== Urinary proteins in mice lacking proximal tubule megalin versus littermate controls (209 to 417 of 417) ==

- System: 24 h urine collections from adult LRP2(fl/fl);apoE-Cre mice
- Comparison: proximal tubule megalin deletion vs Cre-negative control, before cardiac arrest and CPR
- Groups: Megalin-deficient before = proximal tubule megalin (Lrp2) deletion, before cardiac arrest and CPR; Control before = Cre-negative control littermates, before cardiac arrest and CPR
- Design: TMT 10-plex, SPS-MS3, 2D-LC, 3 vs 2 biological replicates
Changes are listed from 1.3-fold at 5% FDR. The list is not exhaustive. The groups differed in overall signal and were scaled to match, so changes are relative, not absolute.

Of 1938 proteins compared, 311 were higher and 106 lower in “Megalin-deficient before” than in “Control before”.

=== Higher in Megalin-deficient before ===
- Igfbp1  11-fold, 3/3 agree
- Dpt  11-fold, 3/3 agree
- Ltf  11-fold, 3/3 agree
- B2m  11-fold, 3/3 agree
- Apoa1  11-fold, 3/3 agree
- Rrm1  11-fold, 3/3 agree
- Cela2a  11-fold, 3/3 agree
- Ppic  11-fold, 3/3 agree
- Fabp2  11-fold, 3/3 agree
- Selenop  11-fold, 3/3 agree
- Guca2b  11-fold, 3/3 agree
- Ccn2  11-fold, 3/3 agree
- Retn  10-fold, 3/3 agree
- Tgfbi  10-fold, 3/3 agree
- Selenom  10-fold, 3/3 agree
- S100a4  9.6-fold, 3/3 agree
- Rd3  9.6-fold, 3/3 agree
- Itih3  9.5-fold, 3/3 agree
- Cd55  9.5-fold, 3/3 agree
- F13b  9.5-fold, 3/3 agree
- Itih5  9.5-fold, 3/3 agree
- Mbl1  9.3-fold, 3/3 agree
- Rac1  9.3-fold, 3/3 agree
- Reg2  9.3-fold, 3/3 agree
- Adam12  9-fold, 3/3 agree
- Fbln5  9-fold, 3/3 agree
- Chi3l1  9-fold, 3/3 agree
- Cfh  9-fold, 3/3 agree
- Lgals2  9-fold, 3/3 agree
- C9  8.9-fold, 3/3 agree
- Pnlip  8.9-fold, 3/3 agree
- C1s1  8.9-fold, 3/3 agree
- Ctss  8.8-fold, 3/3 agree
- Zg16  8.8-fold, 3/3 agree
- Gmfg  8.6-fold, 3/3 agree
- Spon2  8.4-fold, 3/3 agree
- Dnase1l3  8.4-fold, 3/3 agree
- Muc6  8.3-fold, 3/3 agree
- Leap2  8.3-fold, 3/3 agree
- Txndc5  8.2-fold, 3/3 agree
- Adam15  8.2-fold, 3/3 agree
- Dag1  8.1-fold, 3/3 agree
- Cotl1  8.1-fold, 3/3 agree
- B4galt1  8.1-fold, 3/3 agree
- Art3  8.1-fold, 3/3 agree
- Adamts2  8-fold, 3/3 agree
- Ly6h  7.9-fold, 3/3 agree
- Pycard  7.8-fold, 3/3 agree
- Hpx  7.4-fold, 3/3 agree
- Camkk2  7.4-fold, 2/2 agree
- Txndc12  7.4-fold, 3/3 agree
- C1rl  7.2-fold, 3/3 agree
- Cgn  7.2-fold, 3/3 agree
- Ahsg  7.1-fold, 3/3 agree
- Ift74  6.9-fold, 3/3 agree
- Apoc3  6.8-fold, 3/3 agree
- Cdc20  6.8-fold, 3/3 agree
- Efnb1  6.8-fold, 3/3 agree
- Bcl2l15  6.8-fold, 3/3 agree
- Mmp3  6.8-fold, 3/3 agree
- Cstb  6.8-fold, 3/3 agree
- Ly6e  6.7-fold, 3/3 agree
- P01630 – Ig kappa chain V-II region 7S34.1  6.7-fold, 3/3 agree
- Cd93  6.7-fold, 3/3 agree
- Azgp1  6.7-fold, 3/3 agree
- Ngp  6.7-fold, 3/3 agree
- Lynx1  6.6-fold, 3/3 agree
- S100a8  6.6-fold, 3/3 agree
- Ube2v2  6.6-fold, 3/3 agree
- C3  6.5-fold, 3/3 agree
- Timp2  6.4-fold, 3/3 agree
- Igkv12-41  6.4-fold, 3/3 agree
- P01631 – Ig kappa chain V-II region 26-10  6.3-fold, 3/3 agree
- Lyg1  6.3-fold, 3/3 agree
- Cdh2  6.2-fold, 3/3 agree
- Fga  6.2-fold, 3/3 agree
- Dusp3  6.1-fold, 3/3 agree
- Habp2  6-fold, 3/3 agree
- Ssbp1  6-fold, 3/3 agree
- Arhgdib  5.9-fold, 3/3 agree
- Itih4  5.9-fold, 3/3 agree
- Calm4  5.9-fold, 3/3 agree
- Amy1  5.9-fold, 3/3 agree
- Cnpy2  5.8-fold, 3/3 agree
- Ighm  5.6-fold, 3/3 agree
- Hspg2  5.6-fold, 3/3 agree
- Dcn  5.5-fold, 3/3 agree
- Penk  5.4-fold, 3/3 agree
- Fam3b  5.4-fold, 3/3 agree
- Scube1  5.4-fold, 3/3 agree
- Necap2  5.4-fold, 3/3 agree
- Igkv6-17  5.4-fold, 3/3 agree
- Lgals9  5.3-fold, 3/3 agree
- Crp  5.3-fold, 3/3 agree
- Serpinc1  5.3-fold, 3/3 agree
- Mydgf  5.3-fold, 3/3 agree
- Tagln2  5.2-fold, 3/3 agree
- Emilin2  5.2-fold, 3/3 agree
- Ttr  5.2-fold, 3/3 agree
- Lmnb1  5.2-fold, 3/3 agree
- Fgl1  5.2-fold, 3/3 agree
- Atp5me  5.2-fold, 3/3 agree
- Lgals1  5.1-fold, 3/3 agree
- Fabp6  5.1-fold, 3/3 agree
- Pcbp1  5.1-fold, 3/3 agree
- Spink1  5.1-fold, 3/3 agree
- Ufm1  5-fold, 3/3 agree
- Chit1  5-fold, 3/3 agree
- Cant1  5-fold, 3/3 agree
- Metrn  5-fold, 3/3 agree
- Acyp1  5-fold, 3/3 agree
- F9  5-fold, 3/3 agree
- Ear2  4.9-fold, 3/3 agree
- Fam3c  4.8-fold, 3/3 agree
- Lgals3  4.8-fold, 3/3 agree
- Ccdc65  4.8-fold, 3/3 agree
- Bpnt2  4.7-fold, 3/3 agree
- Nedd8  4.6-fold, 3/3 agree
- Zfand1  4.6-fold, 3/3 agree
- Avp  4.6-fold, 3/3 agree
- Aamdc  4.6-fold, 3/3 agree
- Serping1  4.6-fold, 3/3 agree
- Ahsa1  4.5-fold, 3/3 agree
- Apom  4.5-fold, 3/3 agree
- Lyz1  4.5-fold, 3/3 agree
- Tmsb4x  4.4-fold, 3/3 agree
- Clmp  4.4-fold, 3/3 agree
- Ptges3  4.4-fold, 3/3 agree
- Myh7b  4.4-fold, 3/3 agree
- Mtpn  4.3-fold, 3/3 agree
- Adcy1  4.2-fold, 3/3 agree
- Fhl3  4.2-fold, 3/3 agree
- Kng1  4.2-fold, 3/3 agree
- Col15a1  4.2-fold, 3/3 agree
- Ctsl  4.2-fold, 3/3 agree
- Sycn  4.1-fold, 3/3 agree
- Ltbp4  4-fold, 3/3 agree
- Thbs1  4-fold, 3/3 agree
- Qsox1  4-fold, 3/3 agree
- Papln  3.9-fold, 3/3 agree
- Ap2b1  3.9-fold, 3/3 agree
- Hjv  3.9-fold, 3/3 agree
- Hbb-b2  3.9-fold, 3/3 agree
- Tpt1  3.9-fold, 3/3 agree
- Dsg2  3.9-fold, 3/3 agree
- Dkk3  3.9-fold, 3/3 agree
- Fam3d  3.8-fold, 3/3 agree
- Rbp1  3.8-fold, 3/3 agree
- Nudt2  3.8-fold, 3/3 agree
- Tgfbr3  3.7-fold, 3/3 agree
- Trem2  3.7-fold, 3/3 agree
- Npc2  3.7-fold, 3/3 agree
- Cd300lg  3.7-fold, 3/3 agree
- Tppp3  3.7-fold, 3/3 agree
- Chil3  3.6-fold, 3/3 agree
- Bola2  3.6-fold, 3/3 agree
- Pfn1  3.6-fold, 3/3 agree
- Cgref1  3.6-fold, 3/3 agree
- Lsp1  3.6-fold, 3/3 agree
- Sycp2  3.5-fold, 3/3 agree
- Twsg1  3.5-fold, 3/3 agree
- U2af2  3.5-fold, 3/3 agree
- Serpina3n  3.5-fold, 3/3 agree
- Creld2  3.5-fold, 3/3 agree
- Lman2  3.5-fold, 3/3 agree
- Ecm1  3.4-fold, 3/3 agree
- Blvrb  3.4-fold, 3/3 agree
- Rpl19  3.4-fold, 3/3 agree
- Lman1  3.4-fold, 3/3 agree
- Vim  3.4-fold, 3/3 agree
- Ado  3.3-fold, 3/3 agree
- Serpinb6  3.3-fold, 3/3 agree
- Pon1  3.3-fold, 3/3 agree
- Hnrnpa2b1  3.3-fold, 3/3 agree
- Ppia  3.3-fold, 3/3 agree
- Efnb2  3.3-fold, 3/3 agree
- Pglyrp1  3.3-fold, 3/3 agree
- Pitpna  3.2-fold, 3/3 agree
- Gcnt1  3.2-fold, 3/3 agree
- Hrg  3.2-fold, 3/3 agree
- Serpinb1a  3.1-fold, 3/3 agree
- Wfdc18  3.1-fold, 3/3 agree
- Ambp  3.1-fold, 3/3 agree
- Nudc  3.1-fold, 3/3 agree
- Cd7  3-fold, 3/3 agree
- Calr  3-fold, 3/3 agree
- Slc2a1  3-fold, 3/3 agree
- Ctsb  3-fold, 3/3 agree
- Inhca  2.9-fold, 3/3 agree
- Adi1  2.9-fold, 3/3 agree
- Selenof  2.9-fold, 3/3 agree
- Grb2  2.8-fold, 3/3 agree
- Col16a1  2.8-fold, 3/3 agree
- Banf1  2.7-fold, 3/3 agree
- Rad23b  2.7-fold, 3/3 agree
- Lbp  2.7-fold, 3/3 agree
- Igfals  2.7-fold, 3/3 agree
- Vtn  2.7-fold, 3/3 agree
- Prtn3  2.6-fold, 3/3 agree
- P01729 – Ig lambda-2 chain V region MOPC 315  2.5-fold, 3/3 agree
- Treml1  2.5-fold, 3/3 agree
- Scn10a  2.5-fold, 3/3 agree
- Inmt  2.3-fold, 3/3 agree

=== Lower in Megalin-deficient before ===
- Lrpap1  2.4-fold, 3/3 agree
- Slc6a19  2.3-fold, 3/3 agree
- Cisd1  2.3-fold, 3/3 agree
- Sod2  2.3-fold, 3/3 agree
- Esam  2.3-fold, 3/3 agree
- Csad  2.2-fold, 3/3 agree